== Homo sapiens TAB2 (TGF-beta-activated kinase 1 and MAP3K7-binding protein 2) ==

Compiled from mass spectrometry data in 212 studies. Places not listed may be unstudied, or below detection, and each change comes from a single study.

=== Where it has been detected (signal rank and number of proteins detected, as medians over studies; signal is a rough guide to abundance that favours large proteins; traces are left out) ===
• blastocyst	rank 720 of 5800 (1 study)
• 2-cell embryo	rank 1700 of 6100 (1 study)
• RCC4 cells	rank 1800 of 6300 (1 study)
• aortic smooth muscle cells	rank 1600 of 5300 (1 study)
• germinal vesicle oocytes	rank 1800 of 6000 (1 study)
• SK-N-BE(2) cells	rank 2400 of 7600 (1 study)
• embryoid bodies	rank 2400 of 7200 (1 study)
• soleus muscle	rank 2200 of 5800 (1 study)
• SNU-387 cells	rank 2400 of 6300 (2 studies, 790 to 4100)
• osteoblasts	rank 2800 of 7100 (1 study)
• monocytes	rank 2100 of 3900 (1 study)
• MDA-MB-468 cells	rank 3500 of 11000 (1 study)
• KBM-7 cells	rank 3100 of 7500 (1 study)
• platelets	rank 2200 of 3800 (2 studies, 1700 to 2700)
• mesenchymal stem cells	rank 3100 of 6900 (2 studies, 2500 to 3700)
• D283 Med cells	rank 3700 of 9600 (1 study)
• bone marrow mesenchymal stem cells	rank 3200 of 7100 (1 study)
• A549-ACE2 cells (Homo sapiens with Severe acute respiratory syndrome-related coronavirus)	rank 2700 of 4800 (1 study)
• giant cell tumor of bone cells	rank 3300 of 7000 (1 study)
• mature monocyte-derived dendritic cells	rank 2500 of 3800 (1 study)
• iPSC-derived retinal pigment epithelium	rank 3600 of 7600 (1 study)
• A549-ACE2 cells (Homo sapiens with Severe acute respiratory syndrome coronavirus 2)	rank 2800 of 4800 (1 study)
• osteosarcoma cells	rank 3500 of 7100 (1 study)
• cardiac organoids	rank 3400 of 6600 (1 study)
• WM239A cells	rank 3600 of 7200 (1 study)
• MD55A3 cells	rank 3700 of 7700 (1 study)
• 22Rv1 cells	rank 3000 of 5100 (1 study)
• foreskin fibroblasts	rank 3700 of 7200 (1 study)
• MDA-MB-231 cells	rank 3800 of 7700 (3 studies, 2100 to 6300)
• CD34+ hematopoietic stem/progenitor cells	rank 3600 of 7000 (1 study)
• BeWo b30 cells	rank 2800 of 4000 (1 study)
• SNU-C5 cells	rank 4100 of 8000 (1 study)
• iPSC-derived midbrain progenitor cells	rank 3700 of 6700 (1 study)
• cholangiocytes	rank 4000 of 7500 (1 study)
• SaOS-2 cells	rank 3800 of 7000 (1 study)
• T cells	rank 3400 of 5400 (1 study)
• SNU-C5 cells (Homo sapiens with Escherichia coli)	rank 4400 of 9100 (1 study)
• HBEC3-KT cells	rank 3100 of 4600 (1 study)
• dermal fibroblasts	rank 3700 of 6300 (2 studies, 2500 to 4900)
• colon organoids	rank 3900 of 6800 (1 study)
• HaCaT cells (Homo sapiens with Human alphaherpesvirus 1)	rank 3800 of 6600 (1 study)
• THP-1 macrophages	rank 3500 of 5600 (4 studies, 3200 to 3900)
• iPSC-derived cardiomyocytes	rank 3800 of 6500 (3 studies, 3300 to 7300)
• iPSC-derived macrophages	rank 4100 of 7200 (2 studies, 3300 to 4800)
• U251 cells	rank 3900 of 6600 (2 studies, 2600 to 5200)
• lymphoma cell lines	rank 4600 of 9100 (1 study)
• peripheral blood mononuclear cells	rank 4000 of 6600 (1 study)
• OVCAR-8 cells	rank 3800 of 6000 (1 study)
• U-87 MG cells	rank 4200 of 7400 (1 study)
• hTERT RPE-1 cells	rank 4400 of 7800 (2 studies, 4200 to 4600)
• THP-1 macrophages (Homo sapiens with Vaccinia virus)	rank 4200 of 7200 (1 study)
• SKOV3-IP1 cells	rank 3900 of 6300 (1 study)
• hESC-derived organoids	rank 4200 of 7200 (1 study)
• DAOY cells	rank 3800 of 5900 (2 studies, 3300 to 4400)
• iPSC-derived neurons	rank 4300 of 7400 (2 studies, 3600 to 5000)
• renal proximal tubular epithelial cells (Homo sapiens with BK polyomavirus)	rank 4000 of 6400 (1 study)
• HEK293T cells (Homo sapiens with Severe acute respiratory syndrome coronavirus 2)	rank 3600 of 5200 (1 study)
• HFFF-TERT fibroblasts (Homo sapiens with human cytomegalovirus)	rank 3800 of 5800 (1 study)
• U2OS cells	rank 4400 of 7600 (7 studies, 2900 to 5100)
• lentoid bodies	rank 4700 of 8700 (1 study)
• HEK293T cells	rank 4400 of 7500 (12 studies, middle half 3500 to 5200)
• endothelial colony forming cells	rank 4600 of 8300 (1 study)
• fibroblasts	rank 4300 of 7300 (1 study)
• fibroblasts (Homo sapiens with Murine respirovirus)	rank 4300 of 7300 (1 study)
• renal proximal tubular epithelial cells	rank 4100 of 6400 (1 study)
• RKO cells	rank 4100 of 6300 (2 studies, 3100 to 5100)
• induced pluripotent stem cells	rank 4500 of 7900 (8 studies, middle half 3900 to 4900)
• RC-K8 cells	rank 4600 of 7800 (1 study)
• PANC-1 cells	rank 4600 of 7800 (1 study)
• THP-1 cells	rank 4200 of 6500 (2 studies, 3700 to 4700)
• HEK293 cells	rank 4700 of 8200 (12 studies, middle half 3900 to 4900)
• VL-17A cells	rank 4100 of 6100 (1 study)
• K562 cells	rank 4500 of 7500 (6 studies, 2600 to 5300)
• HCT116 cells	rank 4200 of 6300 (7 studies, 2400 to 6100)
• MV4-11 cells	rank 4500 of 7400 (1 study)
• H1299 cells	rank 4600 of 7500 (2 studies, 4500 to 4600)
• microglia	rank 4500 of 7200 (1 study)
• urothelial cells	rank 4600 of 7500 (1 study)
• GAMG cells	rank 4600 of 7400 (1 study)
• SU.86.86 cells	rank 4800 of 7900 (1 study)
• Flp-In T-REx 293 cells	rank 4900 of 8300 (1 study)
• PC-3 cells	rank 5200 of 9000 (1 study)
• MEG-01 cells	rank 4700 of 7300 (2 studies, 4600 to 4800)
• QBI-293 cells	rank 4600 of 7000 (1 study)
• pericytes (Homo sapiens with Severe acute respiratory syndrome coronavirus 2)	rank 4400 of 6500 (1 study)
• urothelial cells (Homo sapiens with BK polyomavirus)	rank 4800 of 7500 (1 study)
• CD8+ CAR-T cells	rank 4400 of 6400 (1 study)
• AsPC-1 cells	rank 4600 of 6700 (1 study)
• 1321N1 cells	rank 5800 of 11000 (1 study)
• Caco-2 cells	rank 4800 of 7400 (1 study)
• pericytes (Homo sapiens with Human immunodeficiency virus 1 with Severe acute respiratory syndrome coronavirus 2)	rank 4600 of 6500 (1 study)
• cancer cell lines	rank 4800 of 7300 (1 study)
• SNU-423 cells	rank 4600 of 6600 (1 study)
• Huh7 cells	rank 5600 of 9800 (3 studies, 5500 to 5800)
• Flp-In 293 cells	rank 5000 of 7700 (1 study)
• Caco-2 cells (Homo sapiens with Severe acute respiratory syndrome coronavirus 2)	rank 4900 of 7400 (1 study)
• metastatic pancreatic ductal adenocarcinoma tumor	rank 4800 of 7000 (1 study)
• SW620 cells	rank 5100 of 7900 (1 study)
• SK-MEL-28 cells	rank 6000 of 11000 (1 study)
• HT-1080 cells	rank 5300 of 8500 (2 studies, 5100 to 5600)
• kidney endothelial cells	rank 5300 of 8500 (1 study)
• SW480 cells	rank 5200 of 8200 (2 studies, 5200 to 5300)
• MCF10A cells	rank 5300 of 8400 (2 studies, 4700 to 5900)
• MCF7 and T47D cells	rank 5000 of 7400 (1 study)
• induced neurons	rank 5400 of 8700 (2 studies, 4700 to 6100)
• OPM-2 cells	rank 5300 of 8100 (1 study)
• aortic endothelial cells	rank 5400 of 8600 (1 study)
• OV81.2 cells	rank 5000 of 7200 (1 study)
• Jurkat cells	rank 5100 of 7500 (1 study)
• brain endothelial cells	rank 5400 of 8500 (1 study)
• HepG2 cells	rank 5400 of 8200 (2 studies, 5100 to 5600)
• TT cells	rank 5300 of 8100 (1 study)
• MCF-7 cells	rank 5100 of 7400 (3 studies, 4400 to 5700)
• 293T cells (Homo sapiens with Severe acute respiratory syndrome coronavirus 2)	rank 5200 of 7600 (1 study)
• lung endothelial cells	rank 5500 of 8500 (1 study)
• 293T cells	rank 5200 of 7600 (1 study)
• blood outgrowth endothelial cells	rank 5400 of 8300 (1 study)
• LP-1 cells	rank 5400 of 8100 (1 study)
• SEM cells	rank 5400 of 8100 (1 study)
• T-REx-293 cells	rank 5700 of 8900 (1 study)
• NCI-H929 cells	rank 5600 of 8500 (1 study)
• cardiac endothelial cells	rank 5500 of 8400 (1 study)
• liver endothelial cells	rank 5600 of 8400 (1 study)
• LS180 cells	rank 6300 of 11000 (1 study)
• MAST109 cells	rank 5700 of 8700 (1 study)
• HUVEC	rank 5800 of 8900 (2 studies)
• embryonic stem cells	rank 5900 of 9000 (1 study)
• A549 cells	rank 5600 of 8200 (5 studies, 2300 to 6400)
• iPSC-derived neural cells	rank 5600 of 8300 (1 study)
• HT-29 cells	rank 5900 of 9100 (3 studies, 4200 to 6000)
• KYSE-270 cells	rank 5700 of 8300 (1 study)
• HaCaT cells	rank 5700 of 8400 (3 studies, 3700 to 6000)
• ARPE-19 cells	rank 5700 of 8300 (1 study)
• prostate cancer cells	rank 6200 of 9600 (1 study)
• mobilized peripheral blood CD34+ cells	rank 5800 of 8300 (1 study)
• Mast97 cells	rank 5900 of 8700 (1 study)
• IMR-90 cells	rank 5900 of 8500 (1 study)
• iPSC-derived dopaminergic neurons	rank 6000 of 8800 (1 study)
• SH-SY5Y cells	rank 6100 of 8700 (5 studies, 4500 to 6600)
• head and neck squamous cell carcinoma tumor	rank 6300 of 9200 (1 study)
• kidney tubular epithelial cells	rank 6400 of 9200 (1 study)

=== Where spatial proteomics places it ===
• nucleus (UniProt gives membrane and endosome membrane)	U2OS cells, CFBE41o- cells
• centrosome	HEK293 cells

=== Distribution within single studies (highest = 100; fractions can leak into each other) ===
• haematopoietic and lymphoid cancer cell lines 100, bone cancer cell lines 88, kidney cancer cell lines 80, urinary tract cancer cells 61, down to prostate cancer cell lines 36
• BE-13 cells 100, PEER cells 87, DND-41 cells 86, ALL-SIL cells 80, down to Jurkat cells 32
• CAL-33 cells 100, HEK293T cells 78, SK-N-AS cells 38, Jurkat cells 18
• SNU-387 cells 100, SNU-182 cells 97, PH5CH hepatocytes 78, HLF cells 75, down to HuH-1 cells 20
• SNU-387 cells 100, SNU-182 cells 98, PH5CH cells 79, HLF cells 76, down to HuH-1 cells 21
• fractions of neural stem cells: cytosol 100, whole 78, nucleus 38

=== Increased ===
• PeS-9 (4 µM, 48 h) vs DMSO vehicle [human 22Rv1 prostate cancer cells]: quantified only in PeS-9 48 h (n=3)
• TGS1 knockdown vs control shRNA [human acute myeloid leukaemia cells]: 1.9× (n=3)
• SARS-CoV-2 infection (24 h) vs mock [human Calu-3 cells]: 1.3× (n=3)
• doxycycline-induced EWSR1-ERG knockdown vs untreated [human EW-3 Ewing sarcoma cells with doxycycline-inducible EWSR1-ERG shRNA]: 2× (n=3)
• TGFB1 (10 ng/mL, 48 h) vs untreated [human HCCLM3 hepatocellular carcinoma cells]: quantified only in TGFB1 (n=3)
• ATP5F1B knockout vs wild type [human HEK293 cells]: 1.7× (n=3)
• day 4 vs day 0 of neuronal differentiation [H9 human embryonic stem cells differentiating into induced neurons by NGN2 induction]: 1.5× (n=2)
• day 6 vs day 0 of neuronal differentiation [H9 human embryonic stem cells differentiating into induced neurons by NGN2 induction]: 1.6× (n=2)
• day 8 vs day 0 of neuronal differentiation [H9 human embryonic stem cells differentiating into induced neurons by NGN2 induction]: 1.6× (n=2)
• day 10 vs day 0 of neuronal differentiation [H9 human embryonic stem cells differentiating into induced neurons by NGN2 induction]: 1.5× (n=2)
• day 12 vs day 0 of neuronal differentiation [H9 human embryonic stem cells differentiating into induced neurons by NGN2 induction]: 1.5× (n=2)
• pro-fibrotic conditions (no bFGF, higher seeding density) vs control (bFGF) [decellularized extracellular matrix deposited by iPSC-derived cardiac fibroblasts]: 2.1× (n=3)
• long-term estrogen-deprived (LTED) vs parental, both serum-starved and unstimulated [human MCF7 breast cancer cells]: 1.7× (n=3)
• FT709 (10 µM, 24 h) vs DMSO [human MiaPaCa-2 pancreatic cancer cells]: 2× (n=6)
• MPP8 knockout vs non-targeting control [human SK-N-BE2 neuroblastoma cells expressing Cas9]: 1.7× (n=3)
• 8 days vs 0 min of differentiation [human pluripotent stem cells differentiating into cerebral organoids]: 1.5× (n=4)
• prostratin vs untreated [human U1 promonocytic cells latently infected with HIV-1]: 1.3× (n=3)

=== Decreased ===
• cortical organoids (IDMA medium) vs undifferentiated iPSCs [10-week cortical organoids differentiated from human induced pluripotent stem cells vs human induced pluripotent stem cells (UCLiOO017-A-1 line)]: 2.3× (n=3)
• 5 µM FRB56 vs untreated [patient-derived GNS166 glioma stem cells cultured as adherent neural stem cell cultures]: 1.8× (n=4)
• BRG1 knockout after 8 months vs early time point [human HCT116 colorectal cancer cells]: 1.4× (n=2)
• venetoclax-azacitidine resistant subline vs parental [human HL-60 acute myeloid leukemia cells]: 1.8× (n=4)
• Torin2 (24 h) vs DMSO [human HMC3 microglial cells]: 1.7× (n=3)
• day 7 of neuronal differentiation vs undifferentiated iPSCs [human KOLF2.1J iPSCs differentiated into neurons in culture]: 1.8× (n=5)
• day 10 of neuronal differentiation vs undifferentiated iPSCs [human KOLF2.1J iPSCs differentiated into neurons in culture]: 1.6× (n=5)
• day 14 of neuronal differentiation vs undifferentiated iPSCs [human KOLF2.1J iPSCs differentiated into neurons in culture]: 1.7× (n=5)
• day 21 of neuronal differentiation vs undifferentiated iPSCs [human KOLF2.1J iPSCs differentiated into neurons in culture]: 2.3× (n=5)
• day 28 of neuronal differentiation vs undifferentiated iPSCs [human KOLF2.1J iPSCs differentiated into neurons in culture]: 1.9× (n=5)
• HSV-1 (MOI 1, 5 days) vs mock infection [human iPSC-derived (KOLF2.1J) neurons differentiated for 21 days]: 6× (n=3)
• day 7 of differentiation vs day 0 iPSCs [human Ff-I01 iPSCs differentiated into hepatocyte-like cells in 2D culture]: 1.5× (n=3)
• day 9 of differentiation vs day 0 iPSCs [human Ff-I01 iPSCs differentiated into hepatocyte-like cells in 2D culture]: 1.4× (n=3)
• day 11 of differentiation vs day 0 iPSCs [human Ff-I01 iPSCs differentiated into hepatocyte-like cells in 2D culture]: 1.5× (n=3)
• day 13 of differentiation vs day 0 iPSCs [human Ff-I01 iPSCs differentiated into hepatocyte-like cells in 2D culture]: 1.7× (n=3); this study has 2 more such comparisons
• co-culture with neural progenitor cells vs spheroids alone [human MCF-7 breast cancer cells FACS-sorted from 3D spheroids]: 1.5× (n=4)
• STARD7 shRNA knockdown vs control shRNA [human MCF7 breast cancer cells]: 1.8× (n=3)
• palbociclib (7 days) vs DMSO, in serum-containing medium [human MDA-MB-231 breast cancer cells]: 1.3× (n=2)
• LPS (100 ng/ml, 4 h) vs unstimulated [CD14+ monocytes purified from human peripheral blood and cultured 4 h in RPMI with 5% FCS]: 11× (n=5)
• IGF1 supplementation vs none, day 3 of differentiation [primary human myotubes differentiated in culture from skeletal muscle myoblasts in serum-free medium]: 2.3× (n=4)
• IGF1 supplementation vs none, day 5 of differentiation [primary human myotubes differentiated in culture from skeletal muscle myoblasts in serum-free medium]: 2.2× (n=4)
• IGF1 supplementation vs none, day 7 of differentiation [primary human myotubes differentiated in culture from skeletal muscle myoblasts in serum-free medium]: 2.6× (n=4)
• IGF1 supplementation vs none, day 8 of differentiation [primary human myotubes differentiated in culture from skeletal muscle myoblasts in serum-free medium]: 3× (n=4)
• IGF1 supplementation vs none, day 10 of differentiation [primary human myotubes differentiated in culture from skeletal muscle myoblasts in serum-free medium]: 3.3× (n=4)
• doxycycline-induced CDS2 knockout vs DMSO vehicle [human OMM2.5 uveal melanoma cells expressing Cas9 with a doxycycline-inducible CDS2 sgRNA]: 1.4× (n=3)
• PRLX-93936 (500 nM, 10 h) vs DMSO [human PANC-1 pancreatic cancer cells]: 1.7× (n=3)
• 500 nM brequinar (7 days) vs DMSO [human PaTu-8902 pancreatic cancer cells]: 2× (n=3)
• 5 uM brequinar (7 days) vs DMSO [human PaTu-8902 pancreatic cancer cells]: 1.8× (n=3)
• 5 uM brequinar (24 h) vs DMSO [human PaTu-8988T pancreatic cancer cells]: 1.5× (n=3)
• chronic vs acute stimulation at day 8 [in vitro stimulated primary human T cells]: 6.5× (n=3)
• MVA infection (12 h) vs mock-infected (12 h) [PMA-differentiated human THP-1 macrophages]: 1.5× (n=2)
• MVA infection with cytosine arabinoside (12 h) vs mock-infected (12 h) [PMA-differentiated human THP-1 macrophages]: 1.5× (n=2)
• 2-bromopalmitate vs DMSO vehicle [PMA-differentiated human THP-1 macrophages stimulated with LPS and IFNγ for 3 h]: 1.9× (n=3)

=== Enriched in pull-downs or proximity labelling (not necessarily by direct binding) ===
• IL-23alpha co-IP vs empty vector, both UV-irradiated [co-immunoprecipitates from transfected human cells]: quantified only in IL-23alpha wt UV (n=3)
• HA-miniTurboID-DPP9 S730A pull-down vs cells without bait, both with thapsigargin [streptavidin pull-downs of biotinylated proteins from human HEK293 DPP9 knockout Flp-In T-REx cells]: quantified only in mTB-DPP9 S730A bait (n=2)
• GlcNAz labeling vs no GlcNAz [GlcNAz click-chemistry pull-downs from human HEK293T cells]: 5.3× (n=3)
• TwinStrep-AMPK alpha1 pull-down vs vector control pull-down [Strep affinity pull-downs from human HEK293T cells]: 5.2× (n=3)
• mature ISG15 bait vs eDHFR bait, both with interferon-α for 24 h [anti-FLAG Virotrap particle pull-downs from human HEK293T cells]: quantified only in ISG15 + IFN (n=4)
• APEX2-HspB2 with equimolar HspB3 vs APEX2-NLS control [streptavidin pull-downs of biotinylated proteins from human HEK293T cells]: quantified only in HspB2 + HspB3 equimolar (n=2)
• FLAG-YARS1 pull-down vs FLAG tag alone [anti-FLAG pull-downs from human HEK293T cells transfected with FLAG-tagged YARS1 vs anti-FLAG pull-downs from human HEK293T cells transfected with FLAG tag only]: 2.6× (n=3)
• TRMT112-BirA* pull-down vs BirA* alone [BioID streptavidin pull-downs from human HEK293T cells]: 3.6× (n=5)
• TurboID::SQSTM1 pull-down vs TurboID alone [streptavidin pull-downs of biotinylated proteins from human HEK-293T cells transduced with lentiviral constructs]: 11× (n=4)
• PRICKLE2 miniTurboID vs miniTurboID alone [streptavidin pull-downs of biotinylated proteins from human HEK293 T-REx cells expressing miniTurboID-V5]: 4.4× (n=5)
• PRICKLE3 miniTurboID vs miniTurboID alone [streptavidin pull-downs of biotinylated proteins from human HEK293 T-REx cells expressing miniTurboID-V5]: 5.3× (n=5)
• wild-type SGTA-BioID2 vs Myc-BioID2 [streptavidin pull-downs of biotinylated proteins from SGTA-knockout human HepG2 cells expressing BioID2 fusions]: quantified only in SGTA wild-type (n=3)
• UBL+TPR mutant SGTA-BioID2 vs Myc-BioID2 [streptavidin pull-downs of biotinylated proteins from SGTA-knockout human HepG2 cells expressing BioID2 fusions]: quantified only in SGTA UBL+TPR mutant (n=3)
• BirA-TAZ pull-down vs BirA empty [streptavidin BioID pull-downs from human LX-2 hepatic stellate cells]: 2.9× (n=3)
• BioID2-NRBP1 pull-down vs BioID2 alone [streptavidin pull-downs of biotinylated proteins from human MDA-MB-231 cells expressing myc-BioID2, grown with biotin]: 3.8× (n=3)
• biotinylated TNF pulldown vs unlabeled TNF control [TNF receptor complexes pulled down with TNF from human melanoma cells]: 3.9× (n=3)
• BirA-KINDLIN3 vs wild type, both with biotin [streptavidin pull-downs from human NB4 promyelocytic leukemia cells differentiated with ATRA for 7 days]: 4× (n=3)
• MX2-TurboID fusion vs TurboID released from MX2 (T2A control), both infected with HSV-1 [streptavidin pull-downs of biotinylated proteins from human U87-MG cells expressing doxycycline-induced MX2 constructs with TurboID]: 2.4× (n=4)

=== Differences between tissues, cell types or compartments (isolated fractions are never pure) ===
• nucleus vs cytosol, resting cells [Homo sapiens CD4+ T cells]: 3.8× lower (n=3)
• membrane/organelle fraction vs cytosol, resting cells [Homo sapiens CD4+ T cells]: 2.3× lower (n=3)
• fibroblasts vs iPSCs [Homo sapiens]: 1.3× lower (n=3)
• HepG2 cells vs PH5CH hepatocytes [Homo sapiens]: 2.1× lower (n=3)
• nucleus vs whole cell input [human neural stem cells]: 2× lower (n=4)
• nucleus vs cytosol [human neural stem cells]: 2.7× lower (n=4)

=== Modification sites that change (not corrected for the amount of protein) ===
• S350 phosphorylation (Q9NYJ8): CRP-XL (10 µg/ml, 5 min) vs resting [washed blood platelets from healthy adult volunteers]: 7.4× higher (n=5)
• S350 phosphorylation (Q9NYJ8): 10% serum (10 min) vs untreated [human cardiac myocytes (HCM) in culture]: 15× higher (n=4)
• S350 phosphorylation (Q9NYJ8): 10% serum (10 min) vs untreated [human DLD-1 cells]: 56× higher (n=4)
• S350 phosphorylation (Q9NYJ8): 10% serum (10 min) vs untreated [human HaCaT cells]: 35× higher (n=4)
• S350 phosphorylation (Q9NYJ8): 10% serum (10 min) vs untreated [human ML-1 cells]: 11× higher (n=4)
• S450 phosphorylation (Q9NYJ8): 10% serum (10 min) vs untreated [human cardiac myocytes (HCM) in culture]: 3× higher (n=4)
• S450 phosphorylation (Q9NYJ8): 10% serum (10 min) vs untreated [human HaCaT cells]: 3.2× higher (n=4)
• S450 phosphorylation (Q9NYJ8): Salmonella infection (30 min) vs uninfected [human HCT116 cells]: 1.9× higher (n=3)
• S450 phosphorylation (Q9NYJ8): Salmonella infection (2 h) vs uninfected [human HCT116 cells]: 1.7× higher (n=3)
• S450 phosphorylation (Q9NYJ8): monkeypox virus infection (12 h) vs mock [human foreskin fibroblast HFF-1 cells]: 2.6× higher (n=5)
• S450 phosphorylation (Q9NYJ8): monkeypox virus infection (24 h) vs mock [human foreskin fibroblast HFF-1 cells]: 4.1× higher (n=5)
• S450 phosphorylation (Q9NYJ8): 10% serum (10 min) vs untreated [human ML-1 cells]: 4.7× higher (n=4)
• S450 phosphorylation (Q9NYJ8): DYRK1A(WT)-SFB overexpression vs parental [human RPE-1 retinal pigment epithelial cells]: 1.5× lower (n=4)
• S450 phosphorylation (Q9NYJ8): kinase-dead DYRK1A(K188R)-SFB vs wild-type DYRK1A-SFB overexpression [human RPE-1 retinal pigment epithelial cells]: 1.4× higher (n=4)
• S450 phosphorylation (Q9NYJ8): 8 days vs 0 min of differentiation [human pluripotent stem cells differentiating into cerebral organoids]: 1.3× higher (n=4)
• S450 phosphorylation (Q9NYJ8): soluble Siglec-9 glycopolypeptide vs vehicle, both with LPS for 5 min [CMAS knockout THP-1 macrophages stimulated with LPS]: 1.3× higher (n=3)
• S450 phosphorylation (Q9NYJ8): lipid-tethered Siglec-9 glycopolypeptide vs vehicle, both with LPS for 5 min [CMAS knockout THP-1 macrophages stimulated with LPS]: 1.4× higher (n=3)
• S524 phosphorylation (Q9NYJ8): CRP-XL (10 µg/ml, 5 min) vs resting [washed blood platelets from healthy adult volunteers]: 1.5× higher (n=5)
• S524 phosphorylation (Q9NYJ8): 10% serum (10 min) vs untreated [human DLD-1 cells]: 3.5× higher (n=4)
• S524 phosphorylation (Q9NYJ8): 10% serum (10 min) vs untreated [human HaCaT cells]: 2.6× higher (n=4)
• S524 phosphorylation (Q9NYJ8): 10% serum (10 min) vs untreated [human MIA PaCa-2 cells]: 2.8× higher (n=4)
• S524 phosphorylation (Q9NYJ8): cisplatin for 24 h vs untreated, V5 control cells [human OVCAR5 ovarian cancer cells]: 1.9× lower (n=4)
• S524 phosphorylation (Q9NYJ8): cisplatin for 24 h vs untreated, V5-CT45 cells [human OVCAR5 ovarian cancer cells]: 4.2× lower (n=4)
• S524 phosphorylation (Q9NYJ8): vvDD-IL2 vaccinia virus infection vs mock [human PANC-1 pancreatic carcinoma cells]: 1.4× lower (n=4)
• S524 phosphorylation (Q9NYJ8): 2 µM rosiglitazone vs solvent control [differentiated human SGBS adipocytes at day 12]: 1.9× higher (n=4)
• S524 phosphorylation (Q9NYJ8): 4 days vs 0 min of differentiation [human pluripotent stem cells differentiating into cerebral organoids]: 2.4× higher (n=4)
• S524 phosphorylation (Q9NYJ8): 8 days vs 0 min of differentiation [human pluripotent stem cells differentiating into cerebral organoids]: 2.4× higher (n=4)
• S527 phosphorylation (Q9NYJ8): cisplatin for 24 h vs untreated, V5 control cells [human OVCAR5 ovarian cancer cells]: 3× lower (n=4)
• S527 phosphorylation (Q9NYJ8): cisplatin for 24 h vs untreated, V5-CT45 cells [human OVCAR5 ovarian cancer cells]: 3.2× lower (n=4)
• S527 phosphorylation (Q9NYJ8): 2 µM rosiglitazone vs solvent control [differentiated human SGBS adipocytes at day 12]: 1.9× higher (n=4)
• S582 phosphorylation (Q9NYJ8): CRP-XL (10 µg/ml, 5 min) vs resting [washed blood platelets from healthy adult volunteers]: 2.2× higher (n=5)
• S582 phosphorylation (Q9NYJ8): 10% serum (10 min) vs untreated [human ML-1 cells]: 2× higher (n=4)
• S582 phosphorylation (Q9NYJ8): cisplatin for 24 h vs untreated, V5-CT45 cells [human OVCAR5 ovarian cancer cells]: 3.8× lower (n=4)
• Y497 phosphorylation (Q9NYJ8): 10% serum (10 min) vs untreated [human HaCaT cells]: 3.6× higher (n=4)